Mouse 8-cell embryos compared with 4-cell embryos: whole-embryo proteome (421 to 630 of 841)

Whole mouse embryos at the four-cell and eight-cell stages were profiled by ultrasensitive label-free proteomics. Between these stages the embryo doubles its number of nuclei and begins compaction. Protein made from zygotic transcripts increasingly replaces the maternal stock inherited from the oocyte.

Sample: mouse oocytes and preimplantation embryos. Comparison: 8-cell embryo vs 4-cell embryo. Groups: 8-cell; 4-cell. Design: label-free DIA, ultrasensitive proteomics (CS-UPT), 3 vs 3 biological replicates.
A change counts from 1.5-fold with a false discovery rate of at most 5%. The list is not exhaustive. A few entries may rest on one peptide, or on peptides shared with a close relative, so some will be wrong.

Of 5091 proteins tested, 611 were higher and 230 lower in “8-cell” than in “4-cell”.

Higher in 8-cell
symbol,protein id,description,factor,same direction in
Rpl37,Q9D823,Large ribosomal subunit protein eL37,2.2x,3/3
Phgdh,Q61753,D-3-phosphoglycerate dehydrogenase,2.2x,3/3
Rpl22l1,Q9D7S7,Ribosomal protein eL22-like 1,2.2x,3/3
Nol11,Q8BJW5,Nucleolar protein 11,2.2x,3/3
Rrp15,Q9CYX7,RRP15-like protein,2.2x,3/3
Aatf,Q9JKX4,Protein AATF,2.2x,3/3
Kdm1a,Q6ZQ88,Lysine-specific histone demethylase 1A,2.2x,3/3
Mier3,Q3UHF3,Mesoderm induction early response protein 3,2.2x,3/3
Kifc3,O35231,Kinesin-like protein KIFC3,2.2x,3/3
Ctsa,P16675,Lysosomal protective protein,2.2x,3/3
Bysl,O54825,Bystin,2.2x,3/3
Gemin5,Q8BX17,Gem-associated protein 5,2.2x,3/3
Ddx27,Q921N6,Probable ATP-dependent RNA helicase DDX27,2.2x,3/3
Ppm1l,Q8BHN0,Protein phosphatase 1L,2.2x,3/3
Pum1,Q80U78,Pumilio homolog 1,2.2x,3/3
Hnrnpc,Q9Z204,Heterogeneous nuclear ribonucleoproteins C1/C2,2.2x,3/3
Endog,O08600,"Endonuclease G, mitochondrial",2.2x,3/3
Ccdc86,Q9JJ89,Coiled-coil domain-containing protein 86,2.1x,3/3
Rps13,P62301,Small ribosomal subunit protein uS15,2.1x,3/3
Nop56,Q9D6Z1,Nucleolar protein 56,2.1x,3/3
Rexo4,Q6PAQ4,RNA exonuclease 4,2.1x,3/3
Mad1l1,Q9WTX8,Mitotic spindle assembly checkpoint protein MAD1,2.1x,3/3
Hnrnpm,Q9D0E1,Heterogeneous nuclear ribonucleoprotein M,2.1x,3/3
Parp1,P11103,Poly [ADP-ribose] polymerase 1,2.1x,3/3
Dimt1,Q9D0D4,Dimethyladenosine transferase,2.1x,3/3
Dnttip2,Q8R2M2,Deoxynucleotidyltransferase terminal-interacting protein 2,2.1x,3/3
Rpl32,P62911,Large ribosomal subunit protein eL32,2.1x,3/3
Rpl27,P61358,Large ribosomal subunit protein eL27,2.1x,3/3
Rpl15,Q9CZM2,Large ribosomal subunit protein eL15,2.1x,3/3
Rps15a,P62245,Small ribosomal subunit protein uS8,2.1x,3/3
Rps3,P62908,Small ribosomal subunit protein uS3,2.1x,3/3
Rps24,P62849,Small ribosomal subunit protein eS24,2.1x,3/3
Ddx52,Q8K301,Probable ATP-dependent RNA helicase DDX52,2.1x,3/3
Rps23,P62267,Small ribosomal subunit protein uS12,2.1x,3/3
Myo1b,P46735,Unconventional myosin-Ib,2.1x,3/3
Impdh2,P24547,Inosine-5'-monophosphate dehydrogenase 2,2.1x,3/3
Rps9,Q6ZWN5,Small ribosomal subunit protein uS4,2.1x,3/3
Rpl18,P35980,Large ribosomal subunit protein eL18,2.1x,3/3
Tfap2c,Q61312,Transcription factor AP-2 gamma,2.1x,3/3
Rbpms2,Q8VC52,RNA-binding protein with multiple splicing 2,2.1x,3/3
Rpl37a,P61514,Large ribosomal subunit protein eL43,2.1x,3/3
Vps72,Q62481,Vacuolar protein sorting-associated protein 72 homolog,2.1x,3/3
Gm2a,Q60648,Ganglioside GM2 activator,2.1x,3/3
Baz2a,Q91YE5,Bromodomain adjacent to zinc finger domain protein 2A,2.1x,3/3
Rpl28,P41105,Large ribosomal subunit protein eL28,2.1x,3/3
Gar1,Q9CY66,H/ACA ribonucleoprotein complex subunit 1,2.1x,3/3
Srsf9,Q9D0B0,Serine/arginine-rich splicing factor 9,2.1x,3/3
Tk1,P04184,"Thymidine kinase, cytosolic",2.1x,3/3
Rpl7a,P12970,Large ribosomal subunit protein eL8,2.1x,3/3
Nop9,Q8BMC4,Nucleolar protein 9,2.1x,3/3
Smc1a,Q9CU62,Structural maintenance of chromosomes protein 1A,2.1x,3/3
Rps16,P14131,Small ribosomal subunit protein uS9,2.1x,3/3
Pstk,Q8BP74,L-seryl-tRNA(Sec) kinase,2.1x,2/2
Slx9,P58468,Ribosome biogenesis protein SLX9 homolog,2.1x,3/3
Srsf6,Q3TWW8,Serine/arginine-rich splicing factor 6,2.1x,3/3
Sltm,Q8CH25,SAFB-like transcription modulator,2.1x,3/3
Rpl38,Q9JJI8,Large ribosomal subunit protein eL38,2.1x,3/3
Cul5,Q9D5V5,Cullin-5,2.1x,3/3
Igf2r,Q07113,Cation-independent mannose-6-phosphate receptor,2.1x,3/3
Sdad1,Q80UZ2,Protein SDA1 homolog,2.1x,3/3
Rcl1,Q9JJT0,RNA 3'-terminal phosphate cyclase-like protein,2.1x,3/3
Il10rb,Q61190,Interleukin-10 receptor subunit beta,2.1x,3/3
Rsl1d1,Q8BVY0,Ribosomal L1 domain-containing protein 1,2.1x,3/3
Hnrnpll,Q921F4,Heterogeneous nuclear ribonucleoprotein L-like,2.1x,3/3
Dnajc15,Q78YY6,DnaJ homolog subfamily C member 15,2.1x,3/3
Larp4,Q8BWW4,La-related protein 4,2x,3/3
Fam50a,Q9WV03,Protein FAM50A,2x,3/3
Larp7,Q05CL8,La-related protein 7,2x,3/3
Rnf115,Q9D0C1,E3 ubiquitin-protein ligase RNF115,2x,3/3
Snu13,Q9D0T1,NHP2-like protein 1,2x,3/3
Rpl7,P14148,Large ribosomal subunit protein uL30,2x,3/3
Rpl3,P27659,Large ribosomal subunit protein uL3,2x,3/3
Pes1,Q9EQ61,Pescadillo homolog,2x,3/3
Rpl24,Q8BP67,Large ribosomal subunit protein eL24,2x,3/3
Rpl34,Q9D1R9,Large ribosomal subunit protein eL34,2x,3/3
Rpl14,Q9CR57,Large ribosomal subunit protein eL14,2x,3/3
Fbxo6,Q9QZN4,F-box only protein 6,2x,3/3
Tma16,Q9CR02,Translation machinery-associated protein 16,2x,3/3
Rcor1,Q8CFE3,REST corepressor 1,2x,3/3
Lyar,Q08288,Cell growth-regulating nucleolar protein,2x,3/3
Rpl23,P62830,Large ribosomal subunit protein uL14,2x,3/3
Dnajc21,E9Q8D0,DnaJ homolog subfamily C member 21,2x,3/3
Dppa2,Q9CWH0,Developmental pluripotency-associated protein 2,2x,3/3
Rps8,P62242,Small ribosomal subunit protein eS8,2x,3/3
Lemd3,Q9WU40,Inner nuclear membrane protein Man1,2x,3/3
Rbm3,O89086,RNA-binding protein 3,2x,3/3
Rps4x,P62702,Small ribosomal subunit protein eS4,2x,3/3
Rpl10l,P86048,Large ribosomal subunit protein uL16-like,2x,3/3
Polr1d,P97304,DNA-directed RNA polymerases I and III subunit RPAC2,2x,3/3
Fbxl20,Q9CZV8,F-box/LRR-repeat protein 20,2x,3/3
Gnl2,Q99LH1,Nucleolar GTP-binding protein 2,2x,3/3
Rpl4,Q9D8E6,Large ribosomal subunit protein uL4,2x,3/3
Eif4e2,Q8BMB3,Eukaryotic translation initiation factor 4E type 2,2x,3/3
Pmm1,O35621,Phosphomannomutase 1,2x,3/3
Rpl27a,P14115,Large ribosomal subunit protein uL15,2x,3/3
Gtf2i,Q9ESZ8,General transcription factor II-I,2x,3/3
Prpf31,Q8CCF0,U4/U6 small nuclear ribonucleoprotein Prp31,2x,3/3
Pa2g4,P50580,Proliferation-associated protein 2G4,2x,3/3
Ptbp3,Q8BHD7,Polypyrimidine tract-binding protein 3,2x,3/3
Rpl35,Q6ZWV7,Large ribosomal subunit protein uL29,2x,3/3
Cd63,P41731,CD63 antigen,2x,3/3
Gorasp1,Q91X51,Golgi reassembly-stacking protein 1,2x,3/3
Hist1h2bp,Q8CGP2,Histone H2B type 1-P,2x,3/3
Cdc27,A2A6Q5,Cell division cycle protein 27 homolog,2x,3/3
Ppp4r3a,Q6P2K6,Serine/threonine-protein phosphatase 4 regulatory subunit 3A,2x,3/3
Rplp0,P14869,Large ribosomal subunit protein uL10,2x,3/3
Rps3a,P97351,Small ribosomal subunit protein eS1,2x,3/3
Bzw2,Q91VK1,eIF5-mimic protein 1,2x,3/3
Slc35f2,Q7TML3,Solute carrier family 35 member F2,1.9x,3/3
Aprt,P08030,Adenine phosphoribosyltransferase,1.9x,3/3
Tmem41b,Q8K1A5,Transmembrane protein 41B,1.9x,3/3
Osbpl2,Q8BX94,Oxysterol-binding protein-related protein 2,1.9x,3/3
Prpf40a,Q9R1C7,Pre-mRNA-processing factor 40 homolog A,1.9x,3/3
Fscn1,Q61553,Fascin,1.9x,3/3
Nob1,Q8BW10,RNA-binding protein NOB1,1.9x,3/3
Elavl1,P70372,ELAV-like protein 1,1.9x,3/3
Prps1,Q9D7G0,Ribose-phosphate pyrophosphokinase 1,1.9x,3/3
Ipo4,Q8VI75,Importin-4,1.9x,3/3
Plpbp,Q9Z2Y8,Pyridoxal phosphate homeostasis protein,1.9x,3/3
Ipo7,Q9EPL8,Importin-7,1.9x,3/3
Rpl19,P84099,Large ribosomal subunit protein eL19,1.9x,3/3
Virma,A2AIV2,Protein virilizer homolog,1.9x,3/3
Npl,Q9DCJ9,N-acetylneuraminate lyase,1.9x,3/3
Ddx24,Q9ESV0,ATP-dependent RNA helicase DDX24,1.9x,3/3
Rpl12,P35979,Large ribosomal subunit protein uL11,1.9x,3/3
Rps14,P62264,Small ribosomal subunit protein uS11,1.9x,3/3
Rpl9,P51410,Large ribosomal subunit protein uL6,1.9x,3/3
Rps2,P25444,Small ribosomal subunit protein uS5,1.9x,3/3
Rpl36,P47964,Large ribosomal subunit protein eL36,1.9x,3/3
H2ac4/H2ac6/H2ac7/…,C0HKE1,Histone H2A type 1-B,1.9x,3/3
Ncbp2,Q9CQ49,Nuclear cap-binding protein subunit 2,1.9x,3/3
Set,Q9EQU5,Protein SET,1.9x,3/3
Hk1,P17710,Hexokinase-1,1.9x,3/3
Rpl8,P62918,Large ribosomal subunit protein uL2,1.9x,3/3

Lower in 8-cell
gene,accession,protein name,factor,same direction in
Aldh3a2,P47740,Aldehyde dehydrogenase family 3 member A2,1.6x,3/3
Fkbp8,O35465,Peptidyl-prolyl cis-trans isomerase FKBP8,1.6x,3/3
Slc7a11,Q9WTR6,Cystine/glutamate transporter,1.6x,3/3
Ccdc110,Q3V125,Coiled-coil domain-containing protein 110,1.6x,3/3
Ndfip1,Q8R0W6,NEDD4 family-interacting protein 1,1.6x,3/3
Rab3gap1,Q80UJ7,Rab3 GTPase-activating protein catalytic subunit,1.6x,3/3
Hsp90aa1,P07901,Heat shock protein HSP 90-alpha,1.6x,3/3
Reep2,Q8VCD6,Receptor expression-enhancing protein 2,1.6x,3/3
Dad1,P61804,Dolichyl-diphosphooligosaccharide--protein glycosyltransferase subunit DAD1,1.6x,3/3
Atg2a,Q6P4T0,Autophagy-related protein 2 homolog A,1.6x,3/3
Erich5,Q8K0S2,Glutamate-rich protein 5,1.6x,3/3
Mctp2,Q5RJH2,Multiple C2 and transmembrane domain-containing protein 2,1.6x,3/3
Ero1b,Q8R2E9,ERO1-like protein beta,1.6x,3/3
Lsr,Q99KG5,Lipolysis-stimulated lipoprotein receptor,1.6x,3/3
Pycr2,Q922Q4,Pyrroline-5-carboxylate reductase 2,1.6x,3/3
Rab3gap2,Q8BMG7,Rab3 GTPase-activating protein non-catalytic subunit,1.6x,3/3
Tanc1,Q0VGY8,Protein TANC1,1.6x,3/3
Phactr4,Q501J7,Phosphatase and actin regulator 4,1.6x,3/3
Ahsa2,Q8N9S3,Activator of 90 kDa heat shock protein ATPase homolog 2,1.6x,3/3
Clcc1,Q99LI2,Chloride channel CLIC-like protein 1,1.6x,3/3
Rabac1,Q9Z0S9,Prenylated Rab acceptor protein 1,1.6x,3/3
Epb41,P48193,Protein 4.1,1.6x,3/3
Tusc3,Q8BTV1,Dolichyl-diphosphooligosaccharide--protein glycosyltransferase subunit TUSC3,1.6x,3/3
Chmp2b,Q8BJF9,Charged multivesicular body protein 2b,1.6x,3/3
Ndufaf4,Q9D1H6,NADH dehydrogenase [ubiquinone] 1 alpha subcomplex assembly factor 4,1.6x,3/3
Rimkla,Q6PFX8,N-acetylaspartylglutamate synthase A,1.6x,3/3
Bet1,O35623,BET1 homolog,1.6x,3/3
Psme3ip1,Q91WE2,PSME3-interacting protein,1.6x,3/3
Nsd1,O88491,"Histone-lysine N-methyltransferase, H3 lysine-36 specific",1.6x,3/3
Slbp,P97440,Histone RNA hairpin-binding protein,1.6x,3/3
Nceh1,Q8BLF1,Neutral cholesterol ester hydrolase 1,1.6x,3/3
Irf3,P70671,Interferon regulatory factor 3,1.6x,2/2
Tacc3,Q9JJ11,Transforming acidic coiled-coil-containing protein 3,1.6x,3/3
Ogfod3,Q9D136,2-oxoglutarate and iron-dependent oxygenase domain-containing protein 3,1.6x,3/3
Asz1,Q8VD46,"Ankyrin repeat, SAM and basic leucine zipper domain-containing protein 1",1.6x,3/3
Plac8,Q9JI48,Placenta-specific gene 8 protein,1.5x,3/3
Alg5,Q9DB25,Dolichyl-phosphate beta-glucosyltransferase,1.5x,3/3
Asap1,Q9QWY8,"Arf-GAP with SH3 domain, ANK repeat and PH domain-containing protein 1",1.5x,3/3
Lrrc8e,Q66JT1,Volume-regulated anion channel subunit LRRC8E,1.5x,3/3
Vamp4,O70480,Vesicle-associated membrane protein 4,1.5x,3/3
Vapa,Q9WV55,Vesicle-associated membrane protein-associated protein A,1.5x,3/3
Ccdc50,Q810U5,Coiled-coil domain-containing protein 50,1.5x,3/3
Triqk,B2B9E1,Triple QxxK/R motif-containing protein,1.5x,3/3
Cnn3,Q9DAW9,Calponin-3,1.5x,3/3
Akap12,Q9WTQ5,A-kinase anchor protein 12,1.5x,3/3
Manf,Q9CXI5,Mesencephalic astrocyte-derived neurotrophic factor,1.5x,3/3
Atl2,Q6PA06,Atlastin-2,1.5x,3/3
Tulp3,O88413,Tubby-related protein 3,1.5x,3/3
Rdh11,Q9QYF1,Retinol dehydrogenase 11,1.5x,3/3
Slain2,Q8CI08,SLAIN motif-containing protein 2,1.5x,3/3
Sh3glb1,Q9JK48,Endophilin-B1,1.5x,3/3
Rab38,Q8QZZ8,Ras-related protein Rab-38,1.5x,3/3
Stx16,Q8BVI5,Syntaxin-16,1.5x,3/3
Bcl7c,O08664,B-cell CLL/lymphoma 7 protein family member C,1.5x,3/3
Kit,P05532,Mast/stem cell growth factor receptor Kit,1.5x,3/3
Oser1,Q9D722,Oxidative stress-responsive serine-rich protein 1,1.5x,3/3
Ndrg4,Q8BTG7,Protein NDRG4,1.5x,3/3
Fbxo38,Q8BMI0,F-box only protein 38,1.5x,3/3
Slc39a10,Q6P5F6,Zinc transporter ZIP10,1.5x,3/3
Mrtfb,P59759,Myocardin-related transcription factor B,1.5x,3/3
Elmod2,Q8BGF6,ELMO domain-containing protein 2,1.5x,3/3
Tacc2,Q9JJG0,Transforming acidic coiled-coil-containing protein 2,1.5x,3/3
Clic4,Q9QYB1,Chloride intracellular channel protein 4,1.5x,3/3
Atl1,Q8BH66,Atlastin-1,1.5x,3/3
Tspan3,Q9QY33,Tetraspanin-3,1.5x,3/3
B2m,P01887,Beta-2-microglobulin,1.5x,3/3
Vamp3,P63024,Vesicle-associated membrane protein 3,1.5x,3/3
Sec11a,Q9R0P6,Signal peptidase complex catalytic subunit SEC11A,1.5x,3/3
Rexo2,Q9D8S4,"Oligoribonuclease, mitochondrial",1.5x,3/3
Tnks1bp1,P58871,182 kDa tankyrase-1-binding protein,1.5x,3/3
Tex2,Q6ZPJ0,Testis-expressed protein 2,1.5x,3/3
Trafd1,Q3UDK1,TRAF-type zinc finger domain-containing protein 1,1.5x,3/3
Oas1c,Q924S2,Inactive 2'-5' oligoadenylate synthetase 1C,1.5x,3/3
Wdr82,Q8BFQ4,WD repeat-containing protein 82,1.5x,3/3
Ms4a1,P19437,B-lymphocyte antigen CD20,1.5x,3/3
Tmsb10,Q6ZWY8,Thymosin beta-10,1.5x,3/3